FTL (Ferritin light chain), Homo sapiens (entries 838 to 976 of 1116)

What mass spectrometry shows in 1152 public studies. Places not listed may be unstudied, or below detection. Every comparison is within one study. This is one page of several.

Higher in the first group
• hESC-macrophage engraftment vs no macrophages, day 3, in engineered cardiac microtissues from human embryonic stem cell-derived cardiomyocytes and fibroblasts: 2.7× (n=7)
• hESC-macrophage engraftment vs no macrophages, day 14, in engineered cardiac microtissues from human embryonic stem cell-derived cardiomyocytes and fibroblasts: 2.2× (n=9)
• complicated lesion vs atheromatous plaque, in human carotid artery tissue: 14× (n=5)
• complicated lesion vs healthy artery, in human carotid artery tissue: quantified only in Complicated lesion (n=5)
• complicated lesion vs atheromatous plaque, in human carotid artery tissue: quantified only in Complicated lesion (n=5)
• primary colorectal cancer tumour vs normal colon tissue, in formalin-fixed paraffin-embedded tissue from colorectal cancer patients: 2.4× (n=16)
• PCM554 vs control, in human colon cancer epithelial cells in culture: 2.9× (n=3)
• 1% O2 vs 20% O2 for 7 days, in primary human coronary artery endothelial cells cultured for 7 days: 5.3× (n=5)
• covalent PIN1 inhibitor CL41 vs DMSO, in cultured human cells: 9.7× (n=2)
• covalent PIN1 inhibitor CL71 vs DMSO, in cultured human cells: 4.9× (n=2)
• covalent PIN1 inhibitor CL74 vs DMSO, in cultured human cells: 2.7× (n=2)
• Torin plus CK2 inhibitor vs Torin alone, in cultured human cells (FamC set): 1.3× (n=4)
• Torin plus ATR inhibitor vs Torin alone, in cultured human cells (FamC set): 2.5× (n=4)
• Torin plus ATR inhibitor vs Torin alone, in cultured human cells (FamB set): 2.9× (n=4)
• STM METTL3 inhibitor vs DMSO, in cultured human cells: 1.3× (n=4)
• 3D bioreactor vs 2D plate culture, exomeres, in conditioned medium of human DiFi colorectal cancer cells: 8.3× (n=3)
• 3D bioreactor vs 2D plate culture, supermeres, in conditioned medium of human DiFi colorectal cancer cells: quantified only in Supermere 3D (n=3)
• GC7 vs untreated, in human DU145 prostate cancer cells: 1.5× (n=3)
• polychromatophilic stage vs late basophilic stage, in FACS-sorted erythroid cells from in vitro differentiation of human CD34+ hematopoietic stem and progenitor cells: 2.2× (n=4)
• doxycycline-induced EWSR1-FLI1 knockdown vs untreated, in human EW-7 Ewing sarcoma cells with doxycycline-inducible EWSR1-FLI1 shRNA: 1.7× (n=3)
• invasive carcinoma vs FOXJ1-negative epithelium, in laser-microdissected epithelial cells from human fallopian tube lesions and high-grade serous carcinoma: 4.4× (n=6)
• cerebral amyloid angiopathy vs non-demented controls (Braak 0-3), in frontal cortex tissue homogenates from human donors: 1.6× (n=5)
• YRDC knockdown vs control knockdown, both in high threonine medium, in human GSC456 glioblastoma stem cells: 1.6× (n=4)
• auranofin vs untreated control, in human HCT116 colorectal carcinoma cells: 2.6× (n=3)
• alternative oxidase expression vs none, in COX4I1/COX4I2 knockout cells, in human HEK293 cells: 2.3× (n=3, technical repeats)
• alternative oxidase expression vs none, in COX6B1 knockout cells, in human HEK293 cells: 2.5× (n=3, technical repeats)
• MFN2 knockout vs wild type, in human HEK293 cells: 1.9× (n=5)
• AOX expression in COX6B1 knockout vs COX6B1 knockout, in human HEK293 cells: 2.3× (n=3)
• hypoxia (1% O2, 1 week) vs normoxia (21% O2), in human HEK293 wild-type cells: 4.7× (n=3)
• ATPAF1, ATPAF2 and FMC1 triple knockout vs wild type, in mitoplasts from human HEK293 cells: 1.6× (n=2)
• chronic heat stress 39 °C for 1 day vs 37 °C, wild type, in human HEK293T cells: 1.6× (n=3)
• chronic heat stress 39 °C for 1 day vs 37 °C, Hsp90α knockout, in human HEK293T cells: 1.7× (n=3)
• chronic heat stress 39 °C for 1 day vs 37 °C, Hsp90β knockout, in human HEK293T cells: 1.8× (n=3)
• NDUFB3 knockout vs wild type, in human HEK293T cells: 3.8× (n=3)
• MG132 vs DMSO in cysteine-free medium, in human HEK293T cells: quantified only in MG132 cys-free (n=4)
• 0.2 mM CoCl2 (24 h) vs untreated, in human HEK293T cells: 1.5× (n=3)
• LYSET knockout vs wild type, in lysosomes purified from human HEK293T cells: 4.8× (n=3)
• day 12 of hepatogenic differentiation vs day 0 undifferentiated, in human induced pluripotent stem cells undergoing hepatogenic differentiation: 3.9× (n=4)
• day 12 of HC3X differentiation vs day 0 undifferentiated, in human induced pluripotent stem cells undergoing hepatogenic differentiation: 3.3× (n=4)
• sodium butyrate (0.5 mM, 5 days) vs undifferentiated, in human HL-60 clone 15 cells: 3.3× (n=4)
• sodium butyrate plus IL-5 (5 days) vs undifferentiated, in human HL-60 clone 15 cells: 4.3× (n=4)
• elesclomol with CuCl2 vs vehicle (DMSO), in human HT-1080 fibrosarcoma cells: 2.2× (n=3)
• RSL3 vs vehicle (DMSO), in human HT-1080 fibrosarcoma cells: 1.6× (n=3)
• PHD2 and GSTP1 double knockout vs control, in human HT29 colorectal cancer cells: 5.3× (n=3)
• 25 µM mitragynine (24 h) vs DMSO vehicle, in human HT-29 colorectal adenocarcinoma cells: 3.8× (n=5)
• 50 µM mitragynine (24 h) vs DMSO vehicle, in human HT-29 colorectal adenocarcinoma cells: 6.9× (n=5)
• PRDX6 siRNA vs non-targeting siRNA, in senescent cells, in ionizing radiation-induced senescent human hTERT RPE-1 cells: 2× (n=8)
• MERS-CoV infection (24 h) vs mock, in human Huh7 hepatoma cells: 1.6× (n=3)
• SARS-CoV infection (24 h) vs mock, in human Huh7 hepatoma cells: 2.2× (n=3)
• 5 uM alpha-amanitin (24 h) vs DMSO control, in secretome (conditioned medium) of human Huh-7 cells: 1.8× (n=2)
• 10 µM DUBTAC A1 (48 h) vs DMSO, in human Huh7 cells: 3.2× (n=3)
• 1 mM FAC vs untreated, in human Huh7 hepatoma cells: 3.1× (n=4)
• 10 mM FAC vs untreated, in human Huh7 hepatoma cells: 3.1× (n=4)
• 1 mM FAC with copper vs untreated, in human Huh7 hepatoma cells: 3.2× (n=4)
• 10 mM FAC with copper vs untreated, in human Huh7 hepatoma cells: 2.1× (n=4)
• day 7 vs day 0 of differentiation, in human imBMEP-A immortalized bone marrow erythroid progenitor cells: 2.6× (n=8)
• replicative senescent vs proliferative, in NP-40-soluble fraction of human IMR90 lung fibroblasts: 1.9× (n=4)
• replicative senescent vs proliferative, both ATP-supplemented, in NP-40-soluble fraction of human IMR90 lung fibroblasts: 2.1× (n=4)
• replicative senescent vs proliferative, in total lysate of human IMR90 lung fibroblasts: 1.6× (n=4)
• Inflachromene (5 days) vs untreated, in proliferative early-passage human IMR90 lung fibroblasts: 10× (n=3)
• DMAG-17 (3 days) vs untreated, in proliferative early-passage human IMR90 lung fibroblasts: 2× (n=3)
• serum starvation (0.01% FBS, 1 day) vs complete medium, in proliferative early-passage human IMR90 lung fibroblasts: 2.9× (n=3)
• hydrogen peroxide (2 h, lysed 24 h later) vs untreated, in proliferative early-passage human IMR90 lung fibroblasts: 1.6× (n=3)
• replicative senescence vs proliferative cells, in human IMR90 lung fibroblasts: 1.5× (n=4)
• day 1 vs day 0 of neuronal differentiation, in H9 human embryonic stem cells differentiating into induced neurons by NGN2 induction: 2.1× (n=2)
• day 2 vs day 0 of neuronal differentiation, in H9 human embryonic stem cells differentiating into induced neurons by NGN2 induction: 1.5× (n=2)
• day 7 of neuronal induction vs undifferentiated iPSCs, in human iPSC-derived cells carrying doxycycline-inducible NGN2, cultured feeder-free: 3.1× (n=3)
• day 14 of neuronal induction vs undifferentiated iPSCs, in human iPSC-derived cells carrying doxycycline-inducible NGN2, cultured feeder-free: 2.9× (n=3)
• aneurysm tissue without thrombus vs control aorta, in infrarenal abdominal aorta tissue from human adults: 28× (n=5)
• live pathobiont cocktail (24 h) vs no treatment, in preterm infant-derived intestinal epithelial organoid monolayers: 3.3× (n=3)
• pro-fibrotic conditions (no bFGF, higher seeding density) vs control (bFGF), in decellularized extracellular matrix deposited by iPSC-derived cardiac fibroblasts: 2× (n=3)
• day 3 vs day 0 of doxycycline-induced NGN3 differentiation, in human NGN3-inducible iPSC-derived neurons (NGN3m line) differentiated in culture: 1.9× (n=3)
• day 5 vs day 0 of doxycycline-induced NGN3 differentiation, in human NGN3-inducible iPSC-derived neurons (NGN3m line) differentiated in culture: 1.9× (n=3)
• day 11 of differentiation vs day 0 iPSCs, in human Ff-I01 iPSCs differentiated into hepatocyte-like cells in 2D culture: 2.3× (n=3)
• day 13 of differentiation vs day 0 iPSCs, in human Ff-I01 iPSCs differentiated into hepatocyte-like cells in 2D culture: 5.6× (n=3)
• day 17 of differentiation vs day 0 iPSCs, in human Ff-I01 iPSCs differentiated into hepatocyte-like cells in 2D culture: 11× (n=2)
• day 21 of differentiation vs day 0 iPSCs, in human Ff-I01 iPSCs differentiated into hepatocyte-like cells in 2D culture: 6.5× (n=3)
• apical-out suspension culture vs Matrigel culture, both in differentiation medium for 6 days, in human jejunal enteroids derived from adult stem cells: 2.4× (n=4)
• PMA vs untreated, in SNORD127-inactivated cells, in human K562 cells with SNORD127 gene inactivated: 1.7× (n=3)
• PMA vs untreated, in SNORD91A-inactivated cells, in human K562 cells with SNORD91A gene inactivated: 1.6× (n=4)
• heat shock (2 h recovery) vs mock shock, in NP-40-soluble proteins of human K562 cells: 1.4× (n=3)
• MYLIP knockdown vs non-targeting control, in lysosomes isolated by Lyso-IP from human K562 CRISPRi cells (total lysosomal extract): 2× (n=3)
• ATP6V1E1 knockdown vs non-targeting control, in lysosomes isolated by Lyso-IP from human K562 CRISPRi cells (total lysosomal extract): 1.5× (n=3)
• imatinib-resistant ImR vs parental K562, both drug-free, in human K562 chronic myeloid leukemia cells and their imatinib-resistant derivative ImR: 1.8× (n=4)
• LIN28A overexpression vs empty vector, in human K562 cells stably transduced with a lentiviral vector: 1.5× (n=3)
• RUNX1 depletion vs control, in RNA-crosslinked protein interphase (OOPS) from human KU812 cells: 1.4× (n=3)
• severe alcohol-related hepatitis vs healthy liver, in RIPA-insoluble protein fraction of human liver tissue: 6.9× (n=11)
• lung tumor vs normal tumor-adjacent tissue, in lung tissue of non-small cell lung cancer patients: 1.9× (n=25)
• CL1-5 cell line vs CL1-0 cell line, in membrane proteins from human lung adenocarcinoma cell lines: 7.7× (n=3)
• M1 macrophages vs monocytes, in monocyte-derived myeloid cells from healthy human blood donors vs monocytes from healthy human blood donors: 16× (n=3)
• M2 macrophages vs monocytes, in monocyte-derived myeloid cells from healthy human blood donors vs monocytes from healthy human blood donors: 9.9× (n=3)
• co-culture with neural progenitor cells vs spheroids alone, in human MCF-7 breast cancer cells FACS-sorted from 3D spheroids: 2.1× (n=4)
• PLXNB2 siRNA knockdown vs control siRNA, both as clusters, in human MDA-MB-231 breast cancer cells: 1.6× (n=3)
• NEDD4 siRNA knockdown vs control siRNA, in human MDA-MB-231 breast cancer cells: 1.3× (n=3)
• palbociclib (7 days) vs DMSO, in serum-containing medium, in human MDA-MB-231 breast cancer cells: 2.5× (n=2)
• palbociclib (7 days) vs DMSO, serum-free medium for the last 24 h, in human MDA-MB-231 breast cancer cells: 1.6× (n=3)
• actinomycin D (18 h) vs untreated, in human MDA-MB-231 breast cancer cells: 4.1× (n=5)
• MDA-MB-231 triple-negative breast cancer cells vs non-tumorigenic MCF-10A cells, in human MDA-MB-231 breast cancer cells vs human MCF-10A breast epithelial cells: 1.8× (n=9)
• 100 nM crenolanib vs DMSO control, in human MOLM-14 acute myeloid leukemia cells: 1.6× (n=3)
• crenolanib plus HPI-1 combination vs DMSO control, in human MOLM-14 acute myeloid leukemia cells: 1.5× (n=3)
• M2a (M-CSF, then IL-4 and IL-13) vs M1 (GM-CSF, then LPS and IFN-γ), in primary human monocyte-derived macrophages differentiated in vitro from blood CD14+ monocytes: 3.1× (n=4)
• M2c (M-CSF, then IL-10) vs M1 (GM-CSF, then LPS and IFN-γ), in primary human monocyte-derived macrophages differentiated in vitro from blood CD14+ monocytes: 4.3× (n=4)
• IGF1 supplementation vs none, day 1 of differentiation, in primary human myotubes differentiated in culture from skeletal muscle myoblasts in serum-free medium: 1.7× (n=4)
• day 120 vs day 40 in hSYN1::dTomato+ neurons, in hSYN1::dTomato-positive cells FACS-sorted from telencephalic organoids grown from human H9 dual reporter stem cells: 2.4× (n=3)
• ALAS1 sgRNA vs scrambled sgRNA, 6 days after doxycycline, in human OCI-AML3 acute myeloid leukemia cells with doxycycline-induced sgRNA expression: 2.6× (n=4)
• DOT1L inhibitor plus EZH2 inhibitor vs DMSO, in human OCI-Ly18 diffuse large B cell lymphoma cells: 2× (n=4)
• 3 nM carfilzomib (16 h) vs DMSO, in human OPM2 multiple myeloma cells: 2.1× (n=3)
• ATG9A knockout vs sgGAL4 control, in human OVCAR-8 ovarian cancer cells: 2.5× (n=3)
• 40 µM maslinic acid (24 h) vs untreated, in human PANC-1 pancreatic cancer cells: 2× (n=3)
• RMC-7977 (24 h) vs DMSO, in human PANC-1 pancreatic cancer cells: 1.7× (n=3)
• P3H1 siRNA vs control siRNA, in human PANC-1 pancreatic cancer cells: 2.1× (n=3)
• acinar cell carcinoma vs normal, in formalin-fixed paraffin-embedded pancreas tissue from people: 4× (n=9)
• pancreatoblastoma vs normal, in formalin-fixed paraffin-embedded pancreas tissue from people: 5.6× (n=9)
• pancreatic ductal adenocarcinoma vs normal, in formalin-fixed paraffin-embedded pancreas tissue from people: 10× (n=9)
• sotorasib (3 days) vs DMSO, in human pancreatic ductal adenocarcinoma cells: 3.1× (n=3)
• sotorasib (5 days) vs DMSO, in human pancreatic ductal adenocarcinoma cells: 3.8× (n=3)
• 5 uM brequinar (24 h) vs DMSO, in human PaTu-8988T pancreatic cancer cells: 1.7× (n=3)
• long-term zinc treatment vs untreated, in human PC-3 prostate cancer cells: 2.1× (n=3)
• differentiated vs undifferentiated, wild type, in human SH-SY5Y neuroblastoma cells: 2.2× (n=3)
• differentiation for 10 days vs undifferentiated, wild type, in human SH-SY5Y neuroblastoma cells: 2× (n=3)
• 14 days of knee-brace immobilization vs baseline, in vastus lateralis muscle of healthy young men: 2.8× (n=18)
• 7 days after wounding vs 1 day after wounding, in full-thickness skin biopsies from leg wounds of healthy older adults: 1.7× (n=14)
• CDS2 knockout vs control sgRNA, in human SK-MEL-2 melanoma cells: 1.6× (n=4)
• VZV infection (22 h) vs uninfected, in human SK-N-BE2 neuroblastoma cells: 2.4× (n=4)
• hypoxia vs normoxia, both at pH 6.4, in human SW1222 colorectal cancer cells: 9.9× (n=3)
• acidic pH 6.4 vs pH 7.4, both in hypoxia, in human SW1222 colorectal cancer cells: 19× (n=3)
• semantic dementia vs non-demented controls, in laser-microdissected grey matter of temporal cortex from human post-mortem brain: 2× (n=22)
• early-onset Alzheimer's disease vs age-matched cognitively unimpaired younger controls, in post-mortem middle temporal lobe grey matter from human donors: 2.3× (n=11)
• late-onset Alzheimer's disease vs age-matched cognitively unimpaired older controls, in post-mortem middle temporal lobe grey matter from human donors: 1.7× (n=31)
• Sertoli cell only syndrome vs obstructive azoospermia with normal spermatogenesis, in formalin-fixed paraffin-embedded testis biopsies from men with azoospermia: 2.7× (n=9)
• PMA-differentiated M0 macrophages vs undifferentiated THP-1 monocytes, in PMA-differentiated human THP-1 macrophages vs human THP-1 cells: 1.9× (n=3)
• temozolomide for 10 days vs untreated, in human U251 glioblastoma cells under continuous temozolomide treatment: 1.5× (n=5)
• temozolomide for 13 days vs untreated, in human U251 glioblastoma cells under continuous temozolomide treatment: 1.6× (n=5)
• Nutlin-3a (24 h) vs DMSO, in RFX7 knock-out cells, in human U2OS osteosarcoma cells: 2.4× (n=10)
• TBXT-inhibiting DARPin D4 vs control DARPin E3_5, both with non-targeting sgRNA, in human UM-Chor1 chordoma cells expressing Cas9: 2.8× (n=3)
• TBXT-inhibiting DARPin D4 vs control DARPin E3_5, both with IGFBP3 knockout, in human UM-Chor1 chordoma cells expressing Cas9: 3.3× (n=3)
• CKD stage 3 vs healthy controls, in urine of adult people: 4.2× (n=6)
• CKD stage 5 vs healthy controls, in urine of adult people: 5.4× (n=6)
• reconditioning with whole blood vs decellularized, in tissue-engineered human veins: 1.6× (n=15)